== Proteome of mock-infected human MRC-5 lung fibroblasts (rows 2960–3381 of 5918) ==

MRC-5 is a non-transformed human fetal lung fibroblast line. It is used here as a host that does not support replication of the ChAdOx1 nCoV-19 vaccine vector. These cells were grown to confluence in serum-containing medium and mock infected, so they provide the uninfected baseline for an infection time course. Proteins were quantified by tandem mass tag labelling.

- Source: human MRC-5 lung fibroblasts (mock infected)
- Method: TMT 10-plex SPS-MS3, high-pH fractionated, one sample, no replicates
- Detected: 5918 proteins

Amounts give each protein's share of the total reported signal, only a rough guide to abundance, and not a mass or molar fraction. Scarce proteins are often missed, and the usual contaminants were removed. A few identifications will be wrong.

Zinc finger protein 609 (ZNF609): 68 ppm; Telomerase RNA component interacting RNase (TRIR): 68 ppm; Protein MIX23 (MIX23): 68 ppm; Programmed cell death protein 10 (PDCD10): 68 ppm; Discoidin, CUB and LCCL domain-containing protein 2 (DCBLD2): 68 ppm; Toll-interacting protein (TOLLIP): 68 ppm; Signal-induced proliferation-associated protein 1 (SIPA1): 68 ppm; Melanoma inhibitory activity protein 2 (MIA2): 68 ppm; Putative protein-lysine deacylase ABHD14B (ABHD14B): 68 ppm; Protein kinase C iota type (PRKCI): 68 ppm; Ribosomal RNA-processing protein 7 homolog A (RRP7A): 68 ppm; Ufm1-specific protease 2 (UFSP2): 68 ppm; Lysophosphatidic acid receptor 1 (LPAR1): 68 ppm; FAST kinase domain-containing protein 2, mitochondrial (FASTKD2): 68 ppm; Ceramide synthase 5 (CERS5): 68 ppm; 5'-nucleotidase domain-containing protein 3 (NT5DC3): 68 ppm; Receptor-type tyrosine-protein phosphatase gamma (PTPRG): 68 ppm; Solute carrier family 12 member 7 (SLC12A7): 68 ppm; Argininosuccinate synthase (ASS1): 68 ppm; Protein FAM162A (FAM162A): 68 ppm.
Ubiquitin-fold modifier-conjugating enzyme 1 (UFC1): 68 ppm; ATP-binding cassette sub-family D member 1 (ABCD1): 67 ppm; CDGSH iron-sulfur domain-containing protein 2 (CISD2): 67 ppm; DISP complex protein LRCH3 (LRCH3): 67 ppm; Secretory carrier-associated membrane protein 1 (SCAMP1): 67 ppm; Mitochondrial 2-oxoglutarate/malate carrier protein (SLC25A11): 67 ppm; Paired amphipathic helix protein Sin3b (SIN3B): 67 ppm; Dynactin subunit 6 (DCTN6): 67 ppm; Vacuolar protein sorting-associated protein 26B (VPS26B): 67 ppm; Bridge-like lipid transfer protein family member 3B (BLTP3B): 67 ppm; RB1-inducible coiled-coil protein 1 (RB1CC1): 67 ppm; Stromal cell-derived factor 2-like protein 1 (SDF2L1): 67 ppm; Phosphatidylserine synthase 1 (PTDSS1): 67 ppm; Phospholipid phosphatase 3 (PLPP3): 67 ppm; CCR4-NOT transcription complex subunit 11 (CNOT11): 67 ppm; Nesprin-2 (SYNE2): 67 ppm; Ephrin-B1 (EFNB1): 67 ppm; NADH dehydrogenase [ubiquinone] 1 alpha subcomplex subunit 2 (NDUFA2): 67 ppm; ATP synthase F(1) complex subunit delta, mitochondrial (ATP5F1D): 67 ppm; Protein TASOR (TASOR): 67 ppm.
General transcription factor 3C polypeptide 1 (GTF3C1): 67 ppm; Condensin complex subunit 3 (NCAPG): 67 ppm; Phosphatidylinositol 4-phosphate 5-kinase type-1 alpha (PIP5K1A): 67 ppm; Pleiotropic regulator 1 (PLRG1): 67 ppm; Iron-sulfur cluster assembly enzyme ISCU (ISCU): 67 ppm; Cyclin-dependent kinase 12 (CDK12): 67 ppm; Serine/threonine-protein kinase TBK1 (TBK1): 67 ppm; Craniofacial development protein 1 (CFDP1): 67 ppm; Fumarylacetoacetase (FAH): 66 ppm; F-box-like/WD repeat-containing protein TBL1XR1 (TBL1XR1): 66 ppm; Mitochondrial fission factor (MFF): 66 ppm; Caspase-3 (CASP3): 66 ppm; tRNA (32-2'-O)-methyltransferase regulator THADA (THADA): 66 ppm; Mannosyl-oligosaccharide 1,2-alpha-mannosidase IC (MAN1C1): 66 ppm; Deoxyribonuclease-2-alpha (DNASE2): 66 ppm; Uroporphyrinogen decarboxylase (UROD): 66 ppm; Sorting nexin-33 (SNX33): 66 ppm; Integrator complex subunit 3 (INTS3): 66 ppm; Neurotrimin (NTM): 66 ppm; Leucine-rich repeat protein SHOC-2 (SHOC2): 66 ppm.
1-phosphatidylinositol 4,5-bisphosphate phosphodiesterase delta-3 (PLCD3): 66 ppm; Protocadherin gamma-C3 (PCDHGC3): 66 ppm; Bis(5'-nucleosyl)-tetraphosphatase [asymmetrical] (NUDT2): 66 ppm; Non-histone chromosomal protein HMG-14 (HMGN1): 66 ppm; Solute carrier family 53 member 1 (XPR1): 66 ppm; Peroxisomal biogenesis factor 3 (PEX3): 66 ppm; Vesicle transport through interaction with t-SNAREs homolog 1B (VTI1B): 66 ppm; F-box/LRR-repeat protein 2 (FBXL2): 66 ppm; Protein O-glucosyltransferase 2 (POGLUT2): 66 ppm; SUN domain-containing ossification factor (SUCO): 66 ppm; Transportin-2 (TNPO2): 66 ppm; Sentrin-specific protease 3 (SENP3): 66 ppm; Nonsense-mediated mRNA decay factor SMG8 (SMG8): 66 ppm; Large ribosomal subunit protein mL64 (GADD45GIP1): 66 ppm; DNA damage-binding protein 2 (DDB2): 66 ppm; G-protein coupled receptor 176 (GPR176): 66 ppm; Liprin-beta-2 (PPFIBP2): 66 ppm; C-terminal-binding protein 1 (CTBP1): 65 ppm; Elongation factor Ts, mitochondrial (TSFM): 65 ppm; Sphingosine-1-phosphate phosphatase 1 (SGPP1): 65 ppm.
GTPase KRas (KRAS): 65 ppm; DDRGK domain-containing protein 1 (DDRGK1): 65 ppm; Vacuolar-sorting protein SNF8 (SNF8): 65 ppm; Isochorismatase domain-containing protein 1 (ISOC1): 65 ppm; RNA binding protein fox-1 homolog 2 (RBFOX2): 65 ppm; Tubulin gamma-1 chain (TUBG1): 65 ppm; Formylglycine-generating enzyme (SUMF1): 65 ppm; Protein FAM118B (FAM118B): 65 ppm; Leucine zipper putative tumor suppressor 1 (LZTS1): 65 ppm; Mitogen-activated protein kinase kinase kinase 7 (MAP3K7): 65 ppm; Guanine nucleotide-binding protein G(I)/G(S)/G(O) subunit gamma-11 (GNG11): 65 ppm; Negative elongation factor E (NELFE): 65 ppm; 26S proteasome non-ATPase regulatory subunit 10 (PSMD10): 65 ppm; Adaptin ear-binding coat-associated protein 1 (NECAP1): 65 ppm; D-glucuronyl C5-epimerase (GLCE): 65 ppm; Chromodomain-helicase-DNA-binding protein 2 (CHD2): 65 ppm; Rho guanine nucleotide exchange factor 40 (ARHGEF40): 65 ppm; NADH dehydrogenase [ubiquinone] iron-sulfur protein 4, mitochondrial (NDUFS4): 65 ppm; Nucleolar complex protein 2 homolog (NOC2L): 65 ppm; N-myc-interactor (NMI): 65 ppm.
Cytochrome c oxidase subunit 5A, mitochondrial (COX5A): 65 ppm; Disabled homolog 2-interacting protein (DAB2IP): 65 ppm; Tetratricopeptide repeat protein 39C (TTC39C): 65 ppm; Protein YIF1A (YIF1A): 65 ppm; Nucleolar protein 16 (NOP16): 65 ppm; Prostaglandin reductase 3 (PTGR3): 65 ppm; Dyslexia-associated protein KIAA0319-like protein (KIAA0319L): 65 ppm; Protein phosphatase 1F (PPM1F): 64 ppm; Something about silencing protein 10 (UTP3): 64 ppm; Mitochondrial intermembrane space import and assembly protein 40 (CHCHD4): 64 ppm; Large ribosomal subunit protein mL65 (MRPS30): 64 ppm; Probable ATP-dependent RNA helicase DDX20 (DDX20): 64 ppm; Small ribosomal subunit protein mS35 (MRPS35): 64 ppm; PRA1 family protein 3 (ARL6IP5): 64 ppm; COMM domain-containing protein 9 (COMMD9): 64 ppm; Ras-related protein Rab-27A (RAB27A): 64 ppm; Protein PAT1 homolog 1 (PATL1): 64 ppm; Methyltransferase-like 26 (METTL26): 64 ppm; Eukaryotic peptide chain release factor GTP-binding subunit ERF3B (GSPT2): 64 ppm; Tectonin beta-propeller repeat-containing protein 2 (TECPR2): 64 ppm.
Protein LSM12 (LSM12): 64 ppm; Large ribosomal subunit protein eL22 (RPL22): 64 ppm; Squalene synthase (FDFT1): 64 ppm; Large ribosomal subunit protein uL24m (MRPL24): 64 ppm; Protein ARK2N (ARK2N): 64 ppm; Transformer-2 protein homolog beta (TRA2B): 63 ppm; Protein farnesyltransferase/geranylgeranyltransferase type-1 subunit alpha (FNTA): 63 ppm; SNARE-associated protein Snapin (SNAPIN): 63 ppm; Importin-8 (IPO8): 63 ppm; Copper-transporting ATPase 1 (ATP7A): 63 ppm; Nuclear envelope pore membrane protein POM 121 (POM121): 63 ppm; Glutathione S-transferase theta-1 (GSTT1): 63 ppm; Cerebral cavernous malformations 2 protein (CCM2): 63 ppm; Ribosomal RNA processing protein 1 homolog A (RRP1): 63 ppm; All-trans-retinol dehydrogenase [NAD(+)] ADH1B (ADH1B): 63 ppm; Cystine/glutamate transporter (SLC7A11): 63 ppm; Peptide-N(4)-(N-acetyl-beta-glucosaminyl)asparagine amidase (NGLY1): 63 ppm; Sorting nexin-14 (SNX14): 63 ppm; Nitric oxide synthase-interacting protein (NOSIP): 63 ppm; Syntaxin-16 (STX16): 63 ppm.
Heat shock protein beta-6 (HSPB6): 63 ppm; ADP-ribosylation factor-binding protein GGA1 (GGA1): 63 ppm; Rho GTPase-activating protein 7 (DLC1): 63 ppm; Phosducin-like protein (PDCL): 63 ppm; Ganglioside GM2 activator (GM2A): 63 ppm; cAMP-dependent protein kinase type II-beta regulatory subunit (PRKAR2B): 63 ppm; Activin receptor type-1 (ACVR1): 63 ppm; 3-ketodihydrosphingosine reductase (KDSR): 63 ppm; Acidic fibroblast growth factor intracellular-binding protein (FIBP): 63 ppm; Integral membrane protein 2B (ITM2B): 63 ppm; tRNA (guanine(37)-N(1))-methyltransferase (TRMT5): 63 ppm; E3 ubiquitin-protein ligase ARIH2 (ARIH2): 63 ppm; Protein FAM107B (FAM107B): 62 ppm; Probable ATP-dependent RNA helicase DDX41 (DDX41): 62 ppm; Acyl-coenzyme A thioesterase 13 (ACOT13): 62 ppm; Interferon-induced protein with tetratricopeptide repeats 3 (IFIT3): 62 ppm; Tuftelin-interacting protein 11 (TFIP11): 62 ppm; High mobility group nucleosome-binding domain-containing protein 4 (HMGN4): 62 ppm; Small ribosomal subunit protein uS14 (RPS29): 62 ppm; Dolichol-phosphate mannosyltransferase subunit 3 (DPM3): 62 ppm.
Bleomycin hydrolase (BLMH): 62 ppm; Ferritin heavy chain (FTH1): 62 ppm; DNA-directed RNA polymerase II subunit RPB3 (POLR2C): 62 ppm; Myeloid-associated differentiation marker (MYADM): 62 ppm; AP-1 complex subunit sigma-1A (AP1S1): 62 ppm; SWI/SNF-related matrix-associated actin-dependent regulator of chromatin subfamily E member 1 (SMARCE1): 62 ppm; Ribosomal RNA-processing protein 8 (RRP8): 62 ppm; Esterase OVCA2 (OVCA2): 62 ppm; E3 ubiquitin-protein ligase RNF181 (RNF181): 62 ppm; Enoyl-CoA delta isomerase 1, mitochondrial (ECI1): 62 ppm; Proteasome assembly chaperone 2 (PSMG2): 62 ppm; Transmembrane anterior posterior transformation protein 1 homolog (TAPT1): 62 ppm; Sorting nexin-19 (SNX19): 62 ppm; Melanoma-associated antigen D1 (MAGED1): 62 ppm; Diablo IAP-binding mitochondrial protein (DIABLO): 62 ppm; Protein mono-ADP-ribosyltransferase PARP9 (PARP9): 62 ppm; Thioredoxin-like protein 4A (TXNL4A): 62 ppm; Nucleus accumbens-associated protein 1 (NACC1): 62 ppm; BRCA1-associated protein (BRAP): 62 ppm; Nidogen-1 (NID1): 62 ppm.
Macrophage migration inhibitory factor (MIF): 62 ppm; ERI1 exoribonuclease 3 (ERI3): 62 ppm; THO complex subunit 3 (THOC3): 61 ppm; PHD finger-like domain-containing protein 5A (PHF5A): 61 ppm; TRAF-type zinc finger domain-containing protein 1 (TRAFD1): 61 ppm; Roundabout homolog 1 (ROBO1): 61 ppm; COMM domain-containing protein 3 (COMMD3): 61 ppm; Cytochrome c oxidase subunit 6C (COX6C): 61 ppm; Nuclear receptor coactivator 6 (NCOA6): 61 ppm; La-related protein 6 (LARP6): 61 ppm; Coiled-coil domain-containing protein 9 (CCDC9): 61 ppm; NudC domain-containing protein 3 (NUDCD3): 61 ppm; Transmembrane protein 131 (TMEM131): 61 ppm; Beta-centractin (ACTR1B): 61 ppm; DnaJ homolog subfamily B member 14 (DNAJB14): 61 ppm; Exosome complex component RRP43 (EXOSC8): 61 ppm; Paraneoplastic antigen Ma2 (PNMA2): 61 ppm; 72 kDa type IV collagenase (MMP2): 61 ppm; Hypoxia-inducible factor 1-alpha inhibitor (HIF1AN): 61 ppm; MAP7 domain-containing protein 3 (MAP7D3): 61 ppm.
Poly(ADP-ribose) glycohydrolase (PARG): 61 ppm; Coiled-coil domain-containing protein 90B, mitochondrial (CCDC90B): 61 ppm; Calcium load-activated calcium channel (TMCO1): 60 ppm; E3 ubiquitin-protein ligase SH3RF1 (SH3RF1): 60 ppm; Phosphorylated adapter RNA export protein (PHAX): 60 ppm; Vesicle transport protein GOT1B (GOLT1B): 60 ppm; Rho-related GTP-binding protein RhoB (RHOB): 60 ppm; WD repeat domain phosphoinositide-interacting protein 4 (WDR45): 60 ppm; Cytochrome c oxidase subunit 6B1 (COX6B1): 60 ppm; Dermatan-sulfate epimerase-like protein (DSEL): 60 ppm; YTH domain-containing family protein 2 (YTHDF2): 60 ppm; Glutathione peroxidase 7 (GPX7): 60 ppm; Platelet-activating factor acetylhydrolase IB subunit alpha1 (PAFAH1B3): 60 ppm; Protein TANC2 (TANC2): 60 ppm; Disintegrin and metalloproteinase domain-containing protein 17 (ADAM17): 60 ppm; Cytochrome b-c1 complex subunit 8 (UQCRQ): 60 ppm; Small nuclear ribonucleoprotein G (SNRPG): 60 ppm; Cytokine-like nuclear factor N-PAC (GLYR1): 60 ppm; 5'-nucleotidase domain-containing protein 1 (NT5DC1): 60 ppm; Density-regulated protein (DENR): 60 ppm.
Bcl-2-like protein 2 (BCL2L2): 60 ppm; Septin-8 (SEPTIN8): 60 ppm; Integrin alpha-4 (ITGA4): 59 ppm; Large ribosomal subunit protein eL37 (RPL37): 59 ppm; Rab GTPase-activating protein 1-like (RABGAP1L): 59 ppm; PSME3-interacting protein (PSME3IP1): 59 ppm; Ribosomal RNA processing protein 1 homolog B (RRP1B): 59 ppm; Splicing regulator ARVCF (ARVCF): 59 ppm; V-type proton ATPase subunit F (ATP6V1F): 59 ppm; Small ribosomal subunit protein uS12m (MRPS12): 59 ppm; Serine incorporator 3 (SERINC3): 59 ppm; U3 small nucleolar RNA-associated protein 25 homolog (UTP25): 59 ppm; WD repeat-containing protein 5 (WDR5): 59 ppm; Large subunit GTPase 1 homolog (LSG1): 59 ppm; Nuclear receptor-binding protein 2 (NRBP2): 59 ppm; Adenosine 5'-monophosphoramidase HINT2 (HINT2): 59 ppm; Hyccin (HYCC1): 59 ppm; Zinc finger protein 318 (ZNF318): 59 ppm; Nonsense-mediated mRNA decay factor SMG9 (SMG9): 59 ppm; Transmembrane and coiled-coil domain-containing protein 3 (TMCO3): 59 ppm.
MOB kinase activator 2 (MOB2): 59 ppm; Pyridoxine-5'-phosphate oxidase (PNPO): 59 ppm; Transmembrane emp24 domain-containing protein 3 (TMED3): 59 ppm; Arginine and glutamate-rich protein 1 (ARGLU1): 59 ppm; Eukaryotic translation initiation factor 4E (EIF4E): 59 ppm; Ribosome biogenesis protein NSA2 homolog (NSA2): 59 ppm; Recombining binding protein suppressor of hairless (RBPJ): 59 ppm; Zinc finger protein 614 (ZNF614): 59 ppm; Ras-related protein Rab-9A (RAB9A): 58 ppm; RNA-binding protein 15 (RBM15): 58 ppm; DBIRD complex subunit ZNF326 (ZNF326): 58 ppm; Protein arginine N-methyltransferase 3 (PRMT3): 58 ppm; Cytochrome c oxidase assembly factor 3 homolog, mitochondrial (COA3): 58 ppm; Syntaxin-binding protein 2 (STXBP2): 58 ppm; Transcription initiation factor IIE subunit beta (GTF2E2): 58 ppm; DENN domain-containing protein 10 (DENND10): 58 ppm; Small acidic protein (SMAP): 58 ppm; Serine/threonine-protein phosphatase 2A 56 kDa regulatory subunit alpha isoform (PPP2R5A): 58 ppm; Dehydrogenase/reductase SDR family member 1 (DHRS1): 58 ppm; Latent-transforming growth factor beta-binding protein 4 (LTBP4): 58 ppm.
Glutamine-dependent NAD(+) synthetase (NADSYN1): 58 ppm; Serine--tRNA ligase, mitochondrial (SARS2): 58 ppm; Ubiquitin carboxyl-terminal hydrolase 19 (USP19): 58 ppm; RNA-binding protein 12B (RBM12B): 58 ppm; DAZ-associated protein 1 (DAZAP1): 58 ppm; Ubiquitin carboxyl-terminal hydrolase CYLD (CYLD): 58 ppm; Small ubiquitin-related modifier 2 (SUMO2): 58 ppm; Serine/arginine-rich splicing factor 5 (SRSF5): 58 ppm; 5'(3')-deoxyribonucleotidase, cytosolic type (NT5C): 58 ppm; Biglycan (BGN): 58 ppm; Zinc finger MIZ domain-containing protein 1 (ZMIZ1): 58 ppm; Nuclear pore glycoprotein p62 (NUP62): 58 ppm; Vacuolar protein sorting-associated protein 51 homolog (VPS51): 58 ppm; Ras GTPase-activating-like protein IQGAP3 (IQGAP3): 58 ppm; L-xylulose reductase (DCXR): 58 ppm; CTP synthase 2 (CTPS2): 57 ppm; Acylphosphatase-2 (ACYP2): 57 ppm; DnaJ homolog subfamily C member 21 (DNAJC21): 57 ppm; Trafficking protein particle complex subunit 5 (TRAPPC5): 57 ppm; Beta-sarcoglycan (SGCB): 57 ppm.
Glutaryl-CoA dehydrogenase, mitochondrial (GCDH): 57 ppm; Armadillo repeat-containing X-linked protein 2 (ARMCX2): 57 ppm; Interferon gamma (IFNG): 57 ppm; Transmembrane protein 87B (TMEM87B): 57 ppm; Methionine synthase (MTR): 57 ppm; Serine hydrolase RBBP9 (RBBP9): 57 ppm; Multivesicular body subunit 12A (MVB12A): 57 ppm; Importin-13 (IPO13): 57 ppm; Pachytene checkpoint protein 2 homolog (TRIP13): 57 ppm; Dolichyl-diphosphooligosaccharide--protein glycosyltransferase subunit DAD1 (DAD1): 57 ppm; TRAF2 and NCK-interacting protein kinase (TNIK): 57 ppm; Myotubularin-related protein 9 (MTMR9): 57 ppm; 2-aminoethanethiol dioxygenase (ADO): 57 ppm; Phosphatidate cytidylyltransferase 2 (CDS2): 57 ppm; Nucleoporin Nup37 (NUP37): 57 ppm; Zinc finger matrin-type protein 2 (ZMAT2): 57 ppm; SAM and SH3 domain-containing protein 1 (SASH1): 57 ppm; Histamine N-methyltransferase (HNMT): 57 ppm; Serine/threonine-protein phosphatase 2B catalytic subunit beta isoform (PPP3CB): 57 ppm; Vacuolar protein-sorting-associated protein 25 (VPS25): 57 ppm.
Synemin (SYNM): 57 ppm; Tetratricopeptide repeat protein 27 (TTC27): 57 ppm; Cleavage stimulation factor subunit 1 (CSTF1): 57 ppm; U6 snRNA-associated Sm-like protein LSm8 (LSM8): 57 ppm; TBC domain-containing protein kinase-like protein (TBCK): 57 ppm; Methylenetetrahydrofolate reductase (NADPH) (MTHFR): 56 ppm; Butyrophilin subfamily 2 member A1 (BTN2A1): 56 ppm; VIP36-like protein (LMAN2L): 56 ppm; Bridging integrator 3 (BIN3): 56 ppm; BLOC-2 complex member HPS5 (HPS5): 56 ppm; Lysocardiolipin acyltransferase 1 (LCLAT1): 56 ppm; Mitogen-activated protein kinase 14 (MAPK14): 56 ppm; F-BAR domain only protein 2 (FCHO2): 56 ppm; NAD kinase 2, mitochondrial (NADK2): 56 ppm; MAP kinase-activating death domain protein (MADD): 56 ppm; Collagen alpha-1(XXIII) chain (COL23A1): 56 ppm; Protein transport protein Sec23B (SEC23B): 56 ppm; Protein mono-ADP-ribosyltransferase PARP12 (PARP12): 56 ppm; Histone-binding protein RBBP4 (RBBP4): 56 ppm; Xaa-Pro aminopeptidase 3 (XPNPEP3): 56 ppm.
G protein-coupled receptor kinase 5 (GRK5): 56 ppm; Nucleolar GTP-binding protein 2 (GNL2): 56 ppm; N-terminal Xaa-Pro-Lys N-methyltransferase 1 (NTMT1): 56 ppm; tRNA (cytidine(32)/guanosine(34)-2'-O)-methyltransferase (FTSJ1): 56 ppm; ASNSD1 upstream open reading frame protein (ASDURF): 56 ppm; Arf-GAP with SH3 domain, ANK repeat and PH domain-containing protein 3 (ASAP3): 56 ppm; Adenylyltransferase and sulfurtransferase MOCS3 (MOCS3): 56 ppm; Ankyrin repeat and SAM domain-containing protein 1A (ANKS1A): 56 ppm; Probable ATP-dependent RNA helicase DDX52 (DDX52): 56 ppm; Mitochondrial glutamate carrier 1 (SLC25A22): 56 ppm; Inosine-5'-monophosphate dehydrogenase 1 (IMPDH1): 56 ppm; Sterol O-acyltransferase 1 (SOAT1): 56 ppm; Ras-related protein Rab-22A (RAB22A): 56 ppm; Charged multivesicular body protein 7 (CHMP7): 56 ppm; Phosphomevalonate kinase (PMVK): 55 ppm; TOX high mobility group box family member 4 (TOX4): 55 ppm; Armadillo repeat-containing protein 8 (ARMC8): 55 ppm; Glutathione S-transferase Mu 4 (GSTM4): 55 ppm; Mitochondrial import inner membrane translocase subunit TIM14 (DNAJC19): 55 ppm; Signal transducer and activator of transcription 5B (STAT5B): 55 ppm.
PX domain-containing protein kinase-like protein (PXK): 55 ppm; MAP kinase-activated protein kinase 3 (MAPKAPK3): 55 ppm; Oxysterol-binding protein-related protein 2 (OSBPL2): 55 ppm; Probable U3 small nucleolar RNA-associated protein 11 (UTP11): 55 ppm; Serine/threonine-protein kinase RIO3 (RIOK3): 55 ppm; Growth hormone-inducible transmembrane protein (GHITM): 55 ppm; PHD finger protein 3 (PHF3): 55 ppm; Tight junction-associated protein 1 (TJAP1): 55 ppm; Large ribosomal subunit protein mL49 (MRPL49): 55 ppm; Spermatogenesis-associated protein 20 (SPATA20): 55 ppm; TGF-beta receptor type-2 (TGFBR2): 55 ppm; Protein YIPF5 (YIPF5): 55 ppm; Protein unc-119 homolog B (UNC119B): 55 ppm; Tumor necrosis factor receptor superfamily member 10B (TNFRSF10B): 55 ppm; Serine/threonine-protein phosphatase 2A 55 kDa regulatory subunit B delta isoform (PPP2R2D): 55 ppm; Diacylglycerol lipase-beta (DAGLB): 55 ppm; Rho-related GTP-binding protein RhoC (RHOC): 54 ppm; Cytochrome c oxidase assembly factor 6 homolog (COA6): 54 ppm; Phosphatidylinositol-3,5-bisphosphate 3-phosphatase MTMR14 (MTMR14): 54 ppm; GMP reductase 1 (GMPR): 54 ppm.
Delta-aminolevulinic acid dehydratase (ALAD): 54 ppm; Tumor necrosis factor receptor superfamily member 3 (LTBR): 54 ppm; PRA1 family protein 2 (PRAF2): 54 ppm; ATPase family gene 2 protein homolog A (AFG2A): 54 ppm; COMM domain-containing protein 5 (COMMD5): 54 ppm; Proline-rich AKT1 substrate 1 (AKT1S1): 54 ppm; Diacylglycerol O-acyltransferase 1 (DGAT1): 54 ppm; Charged multivesicular body protein 3 (CHMP3): 54 ppm; Large ribosomal subunit protein mL38 (MRPL38): 54 ppm; Beta-adrenergic receptor kinase 1 (GRK2): 54 ppm; E3 SUMO-protein ligase PIAS1 (PIAS1): 54 ppm; Deoxyhypusine hydroxylase (DOHH): 54 ppm; Fatty acid desaturase 3 (FADS3): 54 ppm; Tetraspanin-2 (TSPAN2): 54 ppm; OTU domain-containing protein 4 (OTUD4): 54 ppm; Macoilin (MACO1): 54 ppm; Dihydropyrimidinase-related protein 1 (CRMP1): 54 ppm; Disks large-associated protein 5 (DLGAP5): 54 ppm; Mitofusin-1 (MFN1): 54 ppm; Histone H2A.Z (H2AZ1): 54 ppm.
Transmembrane protein 65 (TMEM65): 54 ppm; Nucleolar protein 11 (NOL11): 54 ppm; WASH complex subunit 3 (WASHC3): 54 ppm; Transforming growth factor-beta receptor-associated protein 1 (TGFBRAP1): 54 ppm; Stromal membrane-associated protein 2 (SMAP2): 54 ppm; Neuronal calcium sensor 1 (NCS1): 54 ppm; Peptidylprolyl isomerase domain and WD repeat-containing protein 1 (PPWD1): 54 ppm; Ribosome biogenesis protein WDR12 (WDR12): 54 ppm; 3'-5' exoribonuclease 1 (ERI1): 54 ppm; Coatomer subunit zeta-2 (COPZ2): 54 ppm; FAS-associated death domain protein (FADD): 54 ppm; Large ribosomal subunit protein mL46 (MRPL46): 54 ppm; Phosphatase and actin regulator 2 (PHACTR2): 54 ppm; Oligophrenin-1 (OPHN1): 54 ppm; UPF0449 protein C19orf25 (C19orf25): 53 ppm; Selenide, water dikinase 1 (SEPHS1): 53 ppm; 5'-AMP-activated protein kinase subunit beta-2 (PRKAB2): 53 ppm; Transmembrane emp24 domain-containing protein 1 (TMED1): 53 ppm; Eukaryotic translation elongation factor 1 epsilon-1 (EEF1E1): 53 ppm; NADH dehydrogenase [ubiquinone] 1 alpha subcomplex subunit 3 (NDUFA3): 53 ppm.
Dual specificity protein phosphatase 12 (DUSP12): 53 ppm; BTB/POZ domain-containing adapter for CUL3-mediated RhoA degradation protein 3 (KCTD10): 53 ppm; NADH dehydrogenase [ubiquinone] 1 alpha subcomplex subunit 8 (NDUFA8): 53 ppm; tRNA (guanine(6)-N(2))-methyltransferase THUMP3 (THUMPD3): 53 ppm; WAS/WASL-interacting protein family member 1 (WIPF1): 53 ppm; von Willebrand factor A domain-containing protein 8 (VWA8): 53 ppm; Serine/arginine-rich splicing factor 2 (SRSF2): 53 ppm; Taperin (TPRN): 53 ppm; Dehydrogenase/reductase SDR family member 7B (DHRS7B): 53 ppm; Selenoprotein M (SELENOM): 53 ppm; DNA polymerase beta (POLB): 53 ppm; Leucine-rich repeat transmembrane protein CCDC168 (CCDC168): 53 ppm; Tetratricopeptide repeat protein 38 (TTC38): 53 ppm; Protein C10 (C12orf57): 53 ppm; Geranylgeranyl transferase type-1 subunit beta (PGGT1B): 53 ppm; BSD domain-containing protein 1 (BSDC1): 53 ppm; Adrenodoxin, mitochondrial (FDX1): 53 ppm; Desmoplakin (DSP): 53 ppm; Histone acetyltransferase type B catalytic subunit (HAT1): 53 ppm; Transmembrane protein 9B (TMEM9B): 53 ppm.
Transformation/transcription domain-associated protein (TRRAP): 53 ppm; Cleavage and polyadenylation specificity factor subunit 3 (CPSF3): 53 ppm.